## Mus musculus Pygo2 Pygopus 2 [Q80V76]

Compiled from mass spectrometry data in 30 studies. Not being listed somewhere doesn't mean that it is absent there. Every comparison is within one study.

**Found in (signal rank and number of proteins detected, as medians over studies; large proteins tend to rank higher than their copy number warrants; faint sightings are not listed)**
* microglia [rank 3000 of 6100 (2 studies, 2000 to 4000)]
* primary myoblasts [rank 3000 of 6000 (1 study)]
* spinal cord stem cell cultures [rank 3600 of 7700 (1 study)]
* hepatoma cells [rank 3900 of 8600 (1 study)]
* CD8+ T cells [rank 4100 of 7100 (3 studies, 3700 to 5000)]
* mast cells [rank 4200 of 6600 (1 study)]
* kidney [rank 4300 of 6800 (1 study)]
* embryonic fibroblasts [rank 4500 of 6900 (5 studies, 3200 to 5800)]
* ML-1 cells [rank 4500 of 7000 (1 study)]
* CD4+ T cells [rank 4900 of 7400 (3 studies, 3600 to 5400)]
* pancreatic cancer cells [rank 4900 of 7100 (1 study)]
* posterior presomitic mesoderm [rank 5100 of 7400 (1 study)]
* anterior presomitic mesoderm [rank 5300 of 7800 (1 study)]
* fibroblasts [rank 5400 of 7900 (1 study)]
* MIN6 cells [rank 5600 of 8300 (1 study)]
* lung [rank 5600 of 8200 (2 studies, 5500 to 5700)]
* blood progenitor cells [rank 5800 of 8300 (1 study)]

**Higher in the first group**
* activated vs naive [primary B cells from mouse lymph nodes]: 3× (n=3)
* anti-CD40 (40 h) vs naive [B cells purified from lymph nodes of adult C57BL/6 mice]: 2.8× (n=3)
* anti-CD40 + IL-4 (40 h) vs naive [B cells purified from lymph nodes of adult C57BL/6 mice]: 2.3× (n=3)
* anti-IgM (40 h) vs naive [B cells purified from lymph nodes of adult C57BL/6 mice]: 2.4× (n=3)
* anti-IgM + anti-CD40 (40 h) vs naive [B cells purified from lymph nodes of adult C57BL/6 mice]: 2× (n=3); this study has 2 more such comparisons

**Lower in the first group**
* MYCi361 vs untreated, both activated [primary B cells from mouse lymph nodes]: 2.3× (n=3)
* 4 weeks vs 1 week of age [brain of C57BL/6J mice]: 2× (n=9)
* CD3/CD28 activation for 48 h vs non-stimulated, empty vector [primary CD4+ T cells from mice transduced with an empty vector]: 1.9× (n=4)
* CD3/CD28 stimulation for 48 h vs not stimulated, Foxk1 knockout [CD8+ T cells from wild-type mice]: 2.5× (n=4)
* IgE and IL-33 vs untreated [cultured primary mouse mast cells]: 1.5× (n=4)
* IgE, IL-4 and IL-33 vs untreated [cultured primary mouse mast cells]: 1.6× (n=4)

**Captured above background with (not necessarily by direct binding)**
* biotin-labelled p300 proximity pull-down vs no-biotin control [streptavidin pull-downs from mouse embryonic stem cells expressing a p300 proximity-labelling fusion]: quantified only in Plus biotin (n=6)
* biotin-labelled p300 proximity pull-down vs no-biotin control [streptavidin pull-downs from mouse gastruloids expressing a p300 proximity-labelling fusion]: 5× (n=3)

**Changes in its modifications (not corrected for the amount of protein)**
* T268 phosphorylation (Q80V76): chronic insulin vs untreated, both insulin-stimulated [mouse 3T3-L1 adipocytes differentiated in culture]: 2× higher (n=4)
* T268 phosphorylation (Q80V76): dexamethasone vs untreated, both unstimulated [mouse 3T3-L1 adipocytes differentiated in culture]: 1.7× higher (n=4)
* T301 phosphorylation (Q80V76): chronic insulin vs untreated, both insulin-stimulated [mouse 3T3-L1 adipocytes differentiated in culture]: 1.9× higher (n=4)
* T301 phosphorylation (Q80V76): Ybx1 shRNA knockdown vs non-targeting shRNA [mouse Ba/F3 pro-B cells expressing JAK2 V617F]: 1.6× lower (n=4)